# Homo sapiens Interferon-induced transmembrane protein 3 (IFITM3) [Q01628] (entries 1 to 215 of 430)

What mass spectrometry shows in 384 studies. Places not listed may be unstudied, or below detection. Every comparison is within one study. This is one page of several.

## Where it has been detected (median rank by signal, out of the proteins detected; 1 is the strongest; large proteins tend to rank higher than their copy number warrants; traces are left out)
• H1944 cells  no. 100 of 2700 (1 study)
• hepatic stellate cells  no. 160 of 6400 (1 study)
• liver sinusoidal endothelial cells  no. 210 of 6800 (1 study)
• HGEK-16 gingival keratinocytes  no. 190 of 3100 (1 study)
• cholangiocytes  no. 300 of 7500 (1 study)
• HGEK-16 gingival keratinocytes (Homo sapiens with Aggregatibacter aphrophilus)  no. 220 of 3300 (1 study)
• HGEK-16 gingival keratinocytes (Homo sapiens with Aggregatibacter aphrophilus with Aggregatibacter actinomycetemcomitans)  no. 260 of 3300 (1 study)
• HGEK-16 gingival keratinocytes (Homo sapiens with Aggregatibacter actinomycetemcomitans)  no. 260 of 3300 (1 study)
• CD4+ T cells  no. 440 of 7700 (2 studies, 320 to 550)
• microglia  no. 440 of 7200 (1 study)
• myotubes  no. 370 of 4800 (1 study)
• HEL cells  no. 400 of 5500 (1 study)
• KGN cells  no. 390 of 4600 (2 studies, 120 to 670)
• LS1034 cells  no. 550 of 7900 (1 study)
• lentoid bodies  no. 600 of 8700 (1 study)
• intracellular in epithelial cells (Pseudomonas aeruginosa with Homo sapiens)  no. 430 of 4200 (1 study)
• LM3 cells  no. 490 of 5300 (1 study)
• synovial fibroblasts  no. 410 of 3200 (2 studies, 190 to 640)
• kidney organoids  no. 500 of 4200 (1 study)
• H1975 cells  no. 430 of 3000 (1 study)
• bone marrow mesenchymal progenitor cells  no. 500 of 3500 (1 study)
• CuFi-5 cells  no. 530 of 3700 (1 study)
• 3D bone model  no. 520 of 3300 (1 study)
• muscle-tendon tissue  no. 490 of 3000 (1 study)
• cultured adipocytes  no. 710 of 6000 (1 study)
• tumor pericytes  no. 700 of 5600 (1 study)
• H460 cells  no. 700 of 4800 (2 studies, 520 to 870)
• HFF-1 cells (Homo sapiens with Monkeypox virus)  no. 560 of 3000 (1 study)
• HFF-1 cells  no. 800 of 5400 (3 studies, 440 to 1100)
• HUVEC  no. 940 of 7300 (4 studies, 680 to 5700)
• HPNE cells  no. 770 of 4900 (1 study)
• CaOV3 cells  no. 790 of 5000 (1 study)
• iPSC-derived cardiac cells  no. 970 of 6800 (1 study)
• coronary artery smooth muscle cells  no. 710 of 3600 (2 studies, 580 to 850)
• gastric cancer cell lines  no. 1000 of 7500 (1 study)
• amniotic fluid cells  no. 630 of 2700 (1 study)
• K562 cells  no. 890 of 5400 (8 studies, middle half 690 to 1400)
• HFF-1 cells (Homo sapiens with Human betaherpesvirus 5)  no. 880 of 5100 (1 study)
• iPSC-derived cardiomyocytes  no. 1000 of 6300 (4 studies, 500 to 2300)
• K029A cells  no. 1100 of 6300 (1 study)
• OVSAHO cells  no. 980 of 5000 (1 study)
• THP-1 cells (Homo sapiens with Mycobacterium marinum)  no. 790 of 3100 (1 study)
• olfactory mucosa  no. 830 of 3300 (1 study)
• bone marrow mesenchymal stromal cells  no. 1100 of 5800 (1 study)
• NT2 cells  no. 1100 of 6100 (2 studies, 1000 to 1200)
• HaCaT cells  no. 1300 of 8400 (3 studies, 450 to 2500)
• HCT-15 cells  no. 1100 of 5900 (2 studies, 440 to 1800)
• SET-2 cells  no. 1200 of 5900 (1 study)
• meibomian gland carcinoma cells  no. 920 of 3800 (1 study)
• pluripotent stem cells  no. 1100 of 5600 (1 study)
• naive pluripotent stem cells  no. 990 of 4300 (1 study)
• pancreatic cancer cells  no. 1200 of 5900 (2 studies, 890 to 1500)
• bronchial epithelial cells  no. 1200 of 5500 (1 study)
• temporal artery  no. 1100 of 4200 (1 study)
• ovarian tumor  no. 1400 of 7300 (3 studies, 420 to 1800)
• CD8+ T cell clones  no. 890 of 2800 (1 study)
• wound fluid  no. 460 of 750 (1 study)
• visceral adipose tissue  no. 840 of 2500 (1 study)
• iPSC-derived macrophages  no. 1400 of 7200 (2 studies, 1200 to 1600)
• Kasumi-1 cells  no. 1200 of 5200 (2 studies, 820 to 1600)
• adipose-derived stem cells  no. 950 of 3100 (1 study)
• MCF10A cells  no. 1500 of 7300 (4 studies, 410 to 4000)
• jejunal enteroids  no. 1500 of 6700 (1 study)
• lung microvascular endothelial cells  no. 1200 of 4600 (1 study)
• SW480 cells  no. 1600 of 7700 (4 studies, 230 to 2900)
• pancreas  no. 1200 of 4500 (2 studies, 880 to 1500)
• stem cell-derived cardiomyocyte aggregates  no. 1100 of 4000 (1 study)
• EA.hy926 cells  no. 1600 of 7900 (2 studies, 710 to 2500)
• myocardium  no. 1400 of 6000 (1 study)
• umbilical vein endothelial cells  no. 1400 of 5900 (3 studies, 510 to 1900)
• hTERT-BJ-5ta fibroblasts  no. 880 of 2300 (1 study)
• DLD-1 cells  no. 1500 of 6600 (5 studies, 260 to 4600)
• occipital artery  no. 1200 of 4200 (1 study)
• bronchial epithelial cells (Homo sapiens with Severe acute respiratory syndrome-related coronavirus)  no. 1400 of 5400 (1 study)
• bronchial epithelial cells (Homo sapiens with Severe acute respiratory syndrome coronavirus 2)  no. 1400 of 5400 (1 study)
• LS174T cells  no. 1500 of 6000 (1 study)
• N/TERT-1 keratinocytes  no. 1700 of 6900 (1 study)
• MIA PaCa-2 cells  no. 1500 of 5200 (5 studies, 750 to 3800)
• PANC-1 cells  no. 1800 of 7200 (4 studies, 1600 to 2600)
• thyroid gland  no. 1300 of 4000 (1 study)
• rectal cancer  no. 1300 of 4000 (1 study)
• induced pluripotent stem cells  no. 1900 of 7900 (10 studies, middle half 700 to 3000)
• carotid atherosclerotic plaque  no. 850 of 1600 (1 study)
• dermal fibroblasts  no. 1600 of 5800 (6 studies, 660 to 2600)
• monocyte-derived macrophages  no. 1400 of 4300 (3 studies, 800 to 1800)
• infrarenal aorta  no. 1000 of 2300 (1 study)
• stem cell-derived islets  no. 1500 of 4700 (1 study)
• iPSC-derived endothelial cells  no. 1800 of 6700 (1 study)
• placenta barrier model  no. 1800 of 7000 (1 study)
• brown adipocytes  no. 1200 of 3100 (1 study)
• HPAF-II cells  no. 1500 of 4900 (1 study)
• iPSC-derived astrocytes (Homo sapiens with JC polyomavirus)  no. 1900 of 7600 (1 study)
• DKFZ-BT40 cells  no. 1700 of 5600 (1 study)
• mitral valve  no. 1200 of 3000 (1 study)
• breast tumor  no. 1600 of 4500 (2 studies, 130 to 3000)
• SKOV3-IP1 cells  no. 1800 of 6300 (1 study)
• HMy2.C1R cells  no. 2100 of 7700 (1 study)
• jejunal mucosa  no. 1900 of 6400 (1 study)
• mobilized peripheral blood CD34+ cells  no. 2200 of 8300 (1 study)
• anterior lens capsule  no. 1800 of 5500 (1 study)
• GAMG cells  no. 2000 of 7000 (2 studies, 1800 to 2300)
• pancreatic stellate cells  no. 1600 of 4200 (1 study)
• blood neutrophils  no. 1600 of 4200 (4 studies, 1200 to 1900)
• A2780 cells  no. 2100 of 7300 (3 studies, 1300 to 4500)
• Capan-2 cells  no. 1800 of 4900 (1 study)
• cultured cancer cells  no. 2300 of 8300 (1 study)
• MCF7 cells  no. 2200 of 7500 (10 studies, middle half 1500 to 4000)
• hepatocyte spheroids  no. 1500 of 3200 (3 studies, 1400 to 2200)
• proximal tubular epithelial cells  no. 2100 of 6400 (1 study)
• bladder cancer cell lines  no. 1800 of 4900 (1 study)
• LX-2 cells  no. 2300 of 7300 (2 studies, 2100 to 2500)
• pancreatic cancer cell lines  no. 1600 of 3500 (1 study)
• iPSC-derived midbrain progenitor cells  no. 2200 of 6700 (1 study)
• HT-29 cells  no. 2600 of 9400 (2 studies, 1200 to 4100)
• hepatocytes  no. 1700 of 3800 (6 studies, 1000 to 2000)
• Tig120 fibroblasts  no. 1600 of 3500 (1 study)
• A375 cells  no. 2000 of 5200 (6 studies, 1300 to 2900)
• A1847 cells  no. 1800 of 4400 (1 study)
• kidney tubular epithelial cells  no. 2600 of 9200 (1 study)
• MDA-MB-415 cells  no. 1800 of 4000 (1 study)
• PC-3 cells  no. 2300 of 7200 (4 studies, 2000 to 6000)
• Patu-T cells  no. 1500 of 2800 (1 study)
• urine  no. 1400 of 2300 (1 study)
• subcutaneous adipose tissue  no. 2000 of 4800 (2 studies, 780 to 3200)
• Hs 766T cells  no. 1500 of 2700 (1 study)
• KYSE-270 cells  no. 2600 of 8300 (1 study)
• HepG2 cells  no. 2400 of 7200 (11 studies, middle half 1100 to 3600)
• enteroids  no. 2300 of 6300 (1 study)
• KURAMOCHI cells  no. 2100 of 5100 (1 study)
• kidney  no. 1600 of 3000 (1 study)
• MV4-11 cells  no. 2400 of 6700 (3 studies, 1400 to 3900)
• UT-7 cells  no. 2300 of 5900 (1 study)
• HCC1937 cells  no. 1900 of 4100 (1 study)
• left ventricle  no. 2300 of 6200 (3 studies, 1500 to 4100)
• skin  no. 2100 of 4700 (3 studies, 2100 to 3100)
• trophectoderm-like cells  no. 2900 of 8600 (1 study)
• AC16 cells  no. 2500 of 6500 (2 studies, 2400 to 2600)
• SNU-387 cells  no. 2500 of 6300 (2 studies, 2100 to 2800)
• AGS cells  no. 2300 of 5300 (3 studies, 1800 to 4600)
• KG-1 cells  no. 2400 of 6000 (1 study)
• MCF7-TR cells  no. 1800 of 3100 (1 study)
• colorectal tumor  no. 2500 of 6100 (3 studies, 2400 to 3800)
• HCT116 cells  no. 2400 of 5700 (19 studies, middle half 1800 to 3100)
• lung  no. 2400 of 5800 (3 studies, 1900 to 3400)
• KG-1a cells  no. 2500 of 6000 (1 study)
• MDA-MB-231 cells  no. 2400 of 5300 (10 studies, middle half 870 to 3000)
• spleen  no. 1800 of 3200 (1 study)
• OE33 cells  no. 2400 of 5500 (1 study)
• liver  no. 2300 of 4900 (13 studies, middle half 1700 to 2700)
• A375R cells  no. 2500 of 5600 (1 study)
• Huh7 cells  no. 2900 of 7300 (6 studies, 1000 to 5200)
• RKO cells  no. 2800 of 6600 (4 studies, 1500 to 4700)
• THP-1 cells  no. 2600 of 6100 (4 studies, 1200 to 4200)
• OVCAR-8 cells  no. 2700 of 6300 (2 studies, 920 to 4500)
• iPS cells  no. 2300 of 4300 (3 studies, 1900 to 2700)
• neural stem cells  no. 3100 of 8400 (2 studies, 2700 to 3600)
• Panc 10.05 cells  no. 2500 of 5500 (1 study)
• T47D cells  no. 2100 of 3700 (2 studies, 1800 to 2300)
• pancreatic tumor epithelium  no. 2000 of 3200 (1 study)
• keratinocytes  no. 2300 of 4200 (1 study)
• SW1990 cells  no. 3000 of 7000 (1 study)
• ovarian carcinoma  no. 2400 of 4400 (1 study)
• Jurkat cells  no. 3400 of 8800 (2 studies, 2900 to 3900)
• gingival fibroblasts (Homo sapiens with Human alphaherpesvirus 1)  no. 2600 of 5200 (1 study)
• SK-OV-3 cells  no. 2500 of 4900 (1 study)
• bile duct  no. 2500 of 4600 (1 study)
• granulosa cells  no. 2700 of 5200 (2 studies, 1800 to 3500)
• IGROV1 cells  no. 2700 of 5200 (1 study)
• lung tumor  no. 2600 of 4700 (3 studies, 1300 to 2900)
• THP-1 macrophages  no. 2800 of 5200 (2 studies, 2200 to 3400)
• pancreatic stroma  no. 2800 of 5300 (1 study)
• pancreatic duct-like organoids  no. 2500 of 4200 (1 study)
• right atrial appendage  no. 2500 of 3900 (1 study)
• renal proximal tubular epithelial cells (Homo sapiens with BK polyomavirus)  no. 3200 of 6400 (1 study)
• ME-1 cells  no. 3100 of 5800 (1 study)
• SUM159PT cells  no. 3200 of 6200 (2 studies, 2000 to 4400)
• H4 cells  no. 2900 of 5100 (1 study)
• BxPC-3 cells  no. 2400 of 3400 (1 study)
• embryonic stem cells  no. 3800 of 9000 (3 studies, 2700 to 6000)
• tonsil  no. 2900 of 5000 (1 study)
• renal proximal tubular epithelial cells  no. 3300 of 6400 (1 study)
• BT-20 cells  no. 3200 of 6000 (2 studies, 1600 to 4800)
• leukemic stem/progenitor cells  no. 3700 of 7800 (1 study)
• U251 cells  no. 3500 of 6600 (2 studies, 2300 to 4700)
• SW1463 cells  no. 4000 of 8600 (1 study)
• SU.86.86 cells  no. 3900 of 7900 (1 study)
• ERα-CALUX cells  no. 3000 of 4700 (1 study)
• colon  no. 3000 of 4600 (2 studies, 2800 to 3200)
• trophoblast stem cells  no. 3000 of 4400 (1 study)
• U2OS cells  no. 4300 of 8800 (2 studies, 3500 to 5000)
• OCI-AML3 cells  no. 3000 of 4300 (1 study)
• HMC3 cells  no. 4100 of 8100 (2 studies, 3700 to 4600)
• SaOS-2 cells  no. 3900 of 7000 (1 study)
• HEK293 cells  no. 3800 of 6600 (4 studies, 1400 to 4800)
• D283 Med cells  no. 4600 of 9600 (1 study)
• liver endothelial cells  no. 4300 of 8400 (1 study)
• UM-UC-3 cells  no. 3400 of 5200 (1 study)
• jejunal enterocytes  no. 3700 of 6200 (1 study)
• liver spheroids  no. 3700 of 5900 (1 study)
• heart left ventricle  no. 3600 of 5500 (1 study)
• lymphoma cell lines  no. 4600 of 9100 (1 study)
• HEK293T cells  no. 4500 of 8600 (3 studies, 4200 to 4900)
• OECM-1 cells  no. 4000 of 6700 (1 study)
• foreskin fibroblasts  no. 4800 of 9000 (1 study)
• kidney endothelial cells  no. 4600 of 8500 (1 study)
• H1299 cells  no. 4400 of 7500 (2 studies, 4100 to 4600)
• DKFZ-BT66 cells  no. 3800 of 5700 (1 study)
• EGI-1 cells  no. 3900 of 5800 (1 study)
• EBC-1 cells  no. 4300 of 7100 (1 study)
• MDA-MB-468 cells  no. 4300 of 6700 (1 study)
• exocrine pancreas parenchyma  no. 4000 of 5900 (1 study)
• LM2 cells  no. 4600 of 7100 (1 study)
• hESC-derived organoids  no. 4600 of 7200 (1 study)
• synovial membrane  no. 4600 of 7000 (1 study)
• U-87 MG cells  no. 4800 of 7400 (1 study)